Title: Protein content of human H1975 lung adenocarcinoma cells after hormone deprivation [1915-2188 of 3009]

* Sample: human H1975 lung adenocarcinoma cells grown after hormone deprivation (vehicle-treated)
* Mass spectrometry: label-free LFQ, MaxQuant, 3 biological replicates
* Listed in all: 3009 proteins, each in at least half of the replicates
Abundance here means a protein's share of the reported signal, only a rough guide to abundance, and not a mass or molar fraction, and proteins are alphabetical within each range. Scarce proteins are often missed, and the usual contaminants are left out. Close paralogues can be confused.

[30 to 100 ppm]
ATP-binding cassette sub-family D member 3 (ABCD3) [P28288]; sn-1-specific diacylglycerol lipase ABHD11 (ABHD11) [Q8NFV4]; Putative protein-lysine deacylase ABHD14B (ABHD14B) [Q96IU4]; Acetyl-CoA carboxylase 1 (ACACA) [Q13085]; Acyl-coenzyme A thioesterase 1 (ACOT1) [Q86TX2]; Beta-centractin (ACTR1B) [P42025]; Disintegrin and metalloproteinase domain-containing protein 9 (ADAM9) [Q13443]; Afadin (AFDN) [P55196]; Aldehyde dehydrogenase family 3 member A2 (ALDH3A2) [P51648]; AP-3 complex subunit sigma-1 (AP3S1) [Q92572]; MICOS complex subunit MIC26 (APOO) [Q9BUR5]; DCC-interacting protein 13-alpha (APPL1) [Q9UKG1]; RNA helicase aquarius (AQR) [O60306].
Brefeldin A-inhibited guanine nucleotide-exchange protein 1 (ARFGEF1) [Q9Y6D6]; Rho GTPase-activating protein 17 (ARHGAP17) [Q68EM7]; Acid ceramidase (ASAH1) [Q13510]; Calcium-transporting ATPase type 2C member 1 (ATP2C1) [P98194]; V-type proton ATPase subunit S1 (ATP6AP1) [Q15904]; V-type proton ATPase subunit C 1 (ATP6V1C1) [P21283]; Ataxin-10 (ATXN10) [Q9UBB4]; BAR/IMD domain-containing adapter protein 2 (BAIAP2) [Q9UQB8]; Apoptosis regulator BAX (BAX) [Q07812]; Bleomycin hydrolase (BLMH) [Q13867]; 3'(2'),5'-bisphosphate nucleotidase 1 (BPNT1) [O95861]; Bromodomain-containing protein 4 (BRD4) [O60885]; 18S rRNA (guanine-N(7))-methyltransferase (BUD23) [O43709].
Bystin (BYSL) [Q13895]; UPF0449 protein C19orf25 (C19orf25) [Q9UFG5]; Ashwin (C2orf49) [Q9BVC5]; G2/mitotic-specific cyclin-B1 (CCNB1) [P14635]; CDKN2AIP N-terminal-like protein (CDKN2AIPNL) [Q96HQ2]; CCAAT/enhancer-binding protein zeta (CEBPZ) [Q03701]; Centromere protein V (CENPV) [Q7Z7K6]; Craniofacial development protein 1 (CFDP1) [Q9UEE9]; Cingulin (CGN) [Q9P2M7]; Coiled-coil-helix-coiled-coil-helix domain-containing protein 10, mitochondrial (CHCHD10) [Q8WYQ3]; Charged multivesicular body protein 1a (CHMP1A) [Q9HD42]; Cytoskeleton-associated protein 5 (CKAP5) [Q14008]; Methylosome subunit pICln (CLNS1A) [P54105].
Lipid scramblase CLPTM1L (CLPTM1L) [Q96KA5]; ATP-dependent clpX-like chaperone, mitochondrial (CLPX) [O76031]; CCR4-NOT transcription complex subunit 1 (CNOT1) [A5YKK6]; CCR4-NOT transcription complex subunit 3 (CNOT3) [O75175]; Bifunctional coenzyme A synthase (COASY) [Q13057]; COMM domain-containing protein 9 (COMMD9) [Q9P000]; COP9 signalosome complex subunit 6 (COPS6) [Q7L5N1]; COP9 signalosome complex subunit 7a (COPS7A) [Q9UBW8]; COP9 signalosome complex subunit 8 (COPS8) [Q99627]; Carboxypeptidase M (CPM) [P14384]; Cleavage and polyadenylation specificity factor subunit 3 (CPSF3) [Q9UKF6]; Adapter molecule crk (CRK) [P46108]; Casein kinase II subunit alpha' (CSNK2A2) [P19784].
Cullin-1 (CUL1) [Q13616]; Discoidin, CUB and LCCL domain-containing protein 2 (DCBLD2) [Q96PD2]; ATP-dependent RNA helicase DDX51 (DDX51) [Q8N8A6]; ATP-dependent RNA helicase DHX30 (DHX30) [Q7L2E3]; DnaJ homolog subfamily C member 11 (DNAJC11) [Q9NVH1]; DnaJ homolog subfamily C member 2 (DNAJC2) [Q99543]; Deoxyribonuclease-2-alpha (DNASE2) [O00115]; Deoxynucleotidyltransferase terminal-interacting protein 2 (DNTTIP2) [Q5QJE6]; Zinc finger protein ubi-d4 (DPF2) [Q92785]; Dipeptidyl peptidase 9 (DPP9) [Q86TI2]; EH domain-containing protein 4 (EHD4) [Q9H223]; Translation initiation factor eIF2B subunit beta (EIF2B2) [P49770]; ER membrane protein complex subunit 1 (EMC1) [Q8N766].
ER membrane protein complex subunit 2 (EMC2) [Q15006]; Endoglin (ENG) [P17813]; Enolase-phosphatase E1 (ENOPH1) [Q9UHY7]; Transcription and mRNA export factor ENY2 (ENY2) [Q9NPA8]; Ephrin type-A receptor 2 (EPHA2) [P29317]; ESF1 homolog (ESF1) [Q9H501]; Exosome complex component RRP40 (EXOSC3) [Q9NQT5]; Exosome complex component MTR3 (EXOSC6) [Q5RKV6]; Oxaloacetate tautomerase FAHD2A, mitochondrial (FAHD2A) [Q96GK7]; Protein FAM98B (FAM98B) [Q52LJ0]; FH1/FH2 domain-containing protein 1 (FHOD1) [Q9Y613]; Peptidyl-prolyl cis-trans isomerase FKBP8 (FKBP8) [Q14318]; Alpha-(1,6)-fucosyltransferase (FUT8) [Q9BYC5].
Lysosomal alpha-glucosidase (GAA) [P10253]; GA-binding protein alpha chain (GABPA) [Q06546]; Large ribosomal subunit protein mL64 (GADD45GIP1) [Q8TAE8]; UDP-glucose 4-epimerase (GALE) [Q14376]; Glutaryl-CoA dehydrogenase, mitochondrial (GCDH) [Q92947]; Glutamate--cysteine ligase regulatory subunit (GCLM) [P48507]; Gem-associated protein 5 (GEMIN5) [Q8TEQ6]; Gamma-glutamyl hydrolase (GGH) [Q92820]; DNA replication complex GINS protein PSF2 (GINS2) [Q9Y248]; Guanine nucleotide-binding protein G(i) subunit alpha-1 (GNAI1) [P63096]; Nucleolar GTP-binding protein 2 (GNL2) [Q13823]; Golgi phosphoprotein 3 (GOLPH3) [Q9H4A6]; COP9 signalosome complex subunit 1 (GPS1) [Q13098].
Probable glutathione peroxidase 8 (GPX8) [Q8TED1]; Growth factor receptor-bound protein 2 (GRB2) [P62993]; Beta-adrenergic receptor kinase 1 (GRK2) [P25098]; General transcription factor 3C polypeptide 1 (GTF3C1) [Q12789]; General transcription factor 3C polypeptide 5 (GTF3C5) [Q9Y5Q8]; Helicase-like transcription factor (HLTF) [Q14527]; High mobility group protein 20A (HMG20A) [Q9NP66]; Heterogeneous nuclear ribonucleoprotein U-like protein 1 (HNRNPUL1) [Q9BUJ2]; HCLS1-binding protein 3 (HS1BP3) [Q53T59]; Heat shock 70 kDa protein 14 (HSPA14) [Q0VDF9]; Intercellular adhesion molecule 1 (ICAM1) [P05362]; Isocitrate dehydrogenase [NAD] subunit gamma, mitochondrial (IDH3G) [P51553]; 2-hydroxyacyl-CoA lyase 2 (ILVBL) [A1L0T0].
Ras GTPase-activating-like protein IQGAP3 (IQGAP3) [Q86VI3]; Probable E3 ubiquitin-protein ligase IRF2BPL (IRF2BPL) [Q9H1B7]; IST1 homolog (IST1) [P53990]; Protein IWS1 homolog (IWS1) [Q96ST2]; Lysine-specific histone demethylase 1A (KDM1A) [O60341]; Endoribonuclease LACTB2 (LACTB2) [Q53H82]; Ragulator complex protein LAMTOR3 (LAMTOR3) [Q9UHA4]; RNA polymerase-associated protein LEO1 (LEO1) [Q8WVC0]; Leucyl-cystinyl aminopeptidase (LNPEP) [Q9UIQ6]; U6 snRNA-associated Sm-like protein LSm6 (LSM6) [P62312]; Acyl-protein thioesterase 1 (LYPLA1) [O75608]; Protein MAK16 homolog (MAK16) [Q9BXY0]; Methionine adenosyltransferase 2 subunit beta (MAT2B) [Q9NZL9].
Mediator of DNA damage checkpoint protein 1 (MDC1) [Q14676]; 7SK snRNA methylphosphate capping enzyme (MEPCE) [Q7L2J0]; MICOS complex subunit MIC13 (MICOS13) [Q5XKP0]; MMS19 nucleotide excision repair protein homolog (MMS19) [Q96T76]; CDK-activating kinase assembly factor MAT1 (MNAT1) [P51948]; 55 kDa erythrocyte membrane protein (MPP1) [Q00013]; rRNA methyltransferase 3, mitochondrial (MRM3) [Q9HC36]; Large ribosomal subunit protein bL17m (MRPL17) [Q9NRX2]; Large ribosomal subunit protein uL23m (MRPL23) [Q16540]; Large ribosomal subunit protein bL28m (MRPL28) [Q13084]; Large ribosomal subunit protein mL38 (MRPL38) [Q96DV4]; Large ribosomal subunit protein uL4m (MRPL4) [Q9BYD3]; Large ribosomal subunit protein mL40 (MRPL40) [Q9NQ50].
Large ribosomal subunit protein mL44 (MRPL44) [Q9H9J2]; Large ribosomal subunit protein mL46 (MRPL46) [Q9H2W6]; Large ribosomal subunit protein mL66 (MRPS18A) [Q9NVS2]; Small ribosomal subunit protein mS40 (MRPS18B) [Q9Y676]; Small ribosomal subunit protein uS2m (MRPS2) [Q9Y399]; Small ribosomal subunit protein mS27 (MRPS27) [Q92552]; Large ribosomal subunit protein mL65 (MRPS30) [Q9NP92]; Small ribosomal subunit protein mS31 (MRPS31) [Q92665]; Small ribosomal subunit protein mS35 (MRPS35) [P82673]; DNA mismatch repair protein Msh6 (MSH6) [P52701]; Metaxin-1 (MTX1) [Q13505]; Unconventional myosin-XVIIIa (MYO18A) [Q92614]; N-alpha-acetyltransferase 10 (NAA10) [P41227].
Nucleus accumbens-associated protein 1 (NACC1) [Q96RE7]; NEDD8-activating enzyme E1 regulatory subunit (NAE1) [Q13564]; N-acetyl-D-glucosamine kinase (NAGK) [Q9UJ70]; NADH dehydrogenase [ubiquinone] 1 alpha subcomplex assembly factor 4 (NDUFAF4) [Q9P032]; NADH dehydrogenase [ubiquinone] 1 beta subcomplex subunit 7 (NDUFB7) [P17568]; NADH dehydrogenase [ubiquinone] 1 subunit C2 (NDUFC2) [O95298]; Omega-amidase NIT2 (NIT2) [Q9NQR4]; Nucleolar protein 11 (NOL11) [Q9H8H0]; N-terminal Xaa-Pro-Lys N-methyltransferase 1 (NTMT1) [Q9BV86]; Oxidized purine nucleoside triphosphate hydrolase (NUDT1) [P36639]; Nuclear pore complex protein Nup133 (NUP133) [Q8WUM0]; Nuclear pore complex protein Nup160 (NUP160) [Q12769]; Nucleoporin NUP188 (NUP188) [Q5SRE5].
Prolyl 3-hydroxylase OGFOD1 (OGFOD1) [Q8N543]; Opioid growth factor receptor (OGFR) [Q9NZT2]; Mitochondrial inner membrane protein OXA1L (OXA1L) [Q15070]; Serine/threonine-protein kinase OSR1 (OXSR1) [O95747]; Platelet-activating factor acetylhydrolase IB subunit alpha1 (PAFAH1B3) [Q15102]; Poly(A)-specific ribonuclease PARN (PARN) [O95453]; Protein mono-ADP-ribosyltransferase PARP4 (PARP4) [Q9UKK3]; Pterin-4-alpha-carbinolamine dehydratase (PCBD1) [P61457]; Prenylcysteine oxidase 1 (PCYOX1) [Q9UHG3]; Phosducin-like protein 3 (PDCL3) [Q9H2J4]; 2',5'-phosphodiesterase 12 (PDE12) [Q6L8Q7]; [Pyruvate dehydrogenase [acetyl-transferring]]-phosphatase 1, mitochondrial (PDP1) [Q9P0J1]; PDZ domain-containing protein 11 (PDZD11) [Q5EBL8].
ATP-dependent 6-phosphofructokinase, muscle type (PFKM) [P08237]; Phosphoacetylglucosamine mutase (PGM3) [O95394]; Phosphorylated adapter RNA export protein (PHAX) [Q9H814]; Pleiotropic regulator 1 (PLRG1) [O43660]; Phosphomevalonate kinase (PMVK) [Q15126]; Polyribonucleotide nucleotidyltransferase 1, mitochondrial (PNPT1) [Q8TCS8]; DNA-directed RNA polymerase II subunit RPB2 (POLR2B) [P30876]; DNA-directed RNA polymerase II subunit RPB9 (POLR2I) [P36954]; Peptidyl-prolyl cis-trans isomerase H (PPIH) [O43447]; Protein phosphatase methylesterase 1 (PPME1) [Q9Y570]; Serine/threonine-protein phosphatase PP1-gamma catalytic subunit (PPP1CC) [P36873]; Phostensin (PPP1R18) [Q6NYC8]; Protein phosphatase 1 regulatory subunit 7 (PPP1R7) [Q15435].
Nuclear inhibitor of protein phosphatase 1 (PPP1R8) [Q12972]; Neurabin-2 (PPP1R9B) [Q96SB3]; Serine/threonine-protein phosphatase 2A 56 kDa regulatory subunit epsilon isoform (PPP2R5E) [Q16537]; Protein phosphatase 3 catalytic subunit alpha (PPP3CA/PPP3CB) [Q08209]; Palmitoyl-protein thioesterase 1 (PPT1) [P50897]; Guanine nucleotide-exchange factor SEC12 (PREB) [Q9HCU5]; PSME3-interacting protein (PSME3IP1) [Q9GZU8]; Proteasome assembly chaperone 1 (PSMG1) [O95456]; Polypyrimidine tract-binding protein 3 (PTBP3) [O95758]; Tyrosine-protein phosphatase non-receptor type 11 (PTPN11) [Q06124]; Tyrosine-protein phosphatase non-receptor type 23 (PTPN23) [Q9H3S7]; Pumilio homolog 3 (PUM3) [Q15397]; Pseudouridylate synthase 1 homolog (PUS1) [Q9Y606].
Pseudouridylate synthase 7 homolog (PUS7) [Q96PZ0]; KH domain-containing RNA-binding protein QKI (QKI) [Q96PU8]; Ras-related protein Rab-13 (RAB13) [P51153]; Ras-related protein Rab-21 (RAB21) [Q9UL25]; Ras-related protein Rab-35 (RAB35) [Q15286]; Rab3 GTPase-activating protein catalytic subunit (RAB3GAP1) [Q15042]; Double-strand-break repair protein rad21 homolog (RAD21) [O60216]; DNA repair protein RAD50 (RAD50) [Q92878]; Ras-related protein Rap-1A (RAP1A) [P62834]; Rap1 GTPase-GDP dissociation stimulator 1 (RAP1GDS1) [P52306]; RNA-binding protein 12 (RBM12) [Q9NTZ6]; RNA-binding protein 12B (RBM12B) [Q8IXT5]; RNA-binding protein 42 (RBM42) [Q9BTD8].
Reticulophagy regulator 3 (RETREG3) [Q86VR2]; Regulator of G-protein signaling 10 (RGS10) [O43665]; Rho-related GTP-binding protein RhoG (RHOG) [P84095]; E3 ubiquitin-protein ligase RING1 (RING1) [Q06587]; E3 ubiquitin-protein ligase RNF213 (RNF213) [Q63HN8]; Rho-associated protein kinase 2 (ROCK2) [O75116]; Ribosome production factor 2 homolog (RPF2) [Q9H7B2]; Ras-related protein R-Ras2 (RRAS2) [P62070]; Ras suppressor protein 1 (RSU1) [Q15404]; Protein SAAL1 (SAAL1) [Q96ER3]; Signal peptidase complex catalytic subunit SEC11A (SEC11A) [P67812]; Nucleoporin SEH1 (SEH1L) [Q96EE3]; Protein sel-1 homolog 1 (SEL1L) [Q9UBV2].
Ethanolaminephosphotransferase 1 (SELENOI) [Q9C0D9]; Serpin B5 (SERPINB5) [P36952]; Endophilin-B1 (SH3GLB1) [Q9Y371]; Mitochondrial 2-oxoglutarate/malate carrier protein (SLC25A11) [Q02978]; Long-chain fatty acid transport protein 4 (SLC27A4) [Q6P1M0]; Slit homolog 1 protein (SLIT1) [O75093]; SWI/SNF-related matrix-associated actin-dependent regulator of chromatin subfamily A member 4 (SMARCA4) [P51532]; Sorting nexin-1 (SNX1) [Q13596]; Sorting nexin-12 (SNX12) [Q9UMY4]; C-Jun-amino-terminal kinase-interacting protein 4 (SPAG9) [O60271]; Signal peptidase complex subunit 2 (SPCS2) [Q15005]; Cytospin-A (SPECC1L) [Q69YQ0]; Serine palmitoyltransferase 2 (SPTLC2) [O15270].
Sulfide:quinone oxidoreductase, mitochondrial (SQOR) [Q9Y6N5]; Signal recognition particle 19 kDa protein (SRP19) [P09132]; Signal transducer and activator of transcription 6 (STAT6) [P42226]; Stromal interaction molecule 1 (STIM1) [Q13586]; Syntaxin-5 (STX5) [Q13190]; Transcription elongation factor SPT6 (SUPT6H) [Q7KZ85]; ATP-dependent RNA helicase SUPV3L1, mitochondrial (SUPV3L1) [Q8IYB8]; Transforming acidic coiled-coil-containing protein 3 (TACC3) [Q9Y6A5]; THO complex subunit 2 (THOC2) [Q8NI27]; tRNA (guanine(6)-N(2))-methyltransferase THUMP3 (THUMPD3) [Q9BV44]; Thymidine kinase, cytosolic (TK1) [P04183]; Protein disulfide-isomerase TMX3 (TMX3) [Q96JJ7]; Tenascin (TNC) [P24821].
Tensin-3 (TNS3) [Q68CZ2]; E3 ubiquitin-protein ligase TRIM56 (TRIM56) [Q9BRZ2]; Thyroid receptor-interacting protein 11 (TRIP11) [Q15643]; tRNA (adenine(58)-N(1))-methyltransferase catalytic subunit TRMT61A (TRMT61A) [Q96FX7]; Tetratricopeptide repeat protein 4 (TTC4) [O95801]; Thioredoxin reductase 2, mitochondrial (TXNRD2) [Q9NNW7]; Ubiquitin-like modifier-activating enzyme 5 (UBA5) [Q9GZZ9]; Ubiquitin-conjugating enzyme E2 A (UBE2A) [P49459]; (E3-independent) E2 ubiquitin-conjugating enzyme (UBE2O) [Q9C0C9]; E3 ubiquitin-protein ligase UBR4 (UBR4) [Q5T4S7]; Ubiquitin-fold modifier-conjugating enzyme 1 (UFC1) [Q9Y3C8]; Protein unc-45 homolog A (UNC45A) [Q9H3U1]; Ubiquitin carboxyl-terminal hydrolase 39 (USP39) [Q53GS9].
Ubiquitin carboxyl-terminal hydrolase 9X (USP9X) [Q93008]; U3 small nucleolar RNA-associated protein 15 homolog (UTP15) [Q8TED0]; Utrophin (UTRN) [P46939]; Vacuolar protein sorting-associated protein 29 (VPS29) [Q9UBQ0]; Vacuolar protein sorting-associated protein 4A (VPS4A) [Q9UN37]; Serine/threonine-protein kinase VRK1 (VRK1) [Q99986]; WD repeat and HMG-box DNA-binding protein 1 (WDHD1) [O75717]; WD repeat-containing protein 5 (WDR5) [P61964]; Zinc finger RNA-binding protein (ZFR) [Q96KR1]; Zinc finger protein 114 (ZNF114) [Q8NC26]; DBIRD complex subunit ZNF326 (ZNF326) [Q5BKZ1]; Zinc finger protein ZPR1 (ZPR1) [O75312]; Zinc finger Ran-binding domain-containing protein 2 (ZRANB2) [O95218].
Centromere/kinetochore protein zw10 homolog (ZW10) [O43264].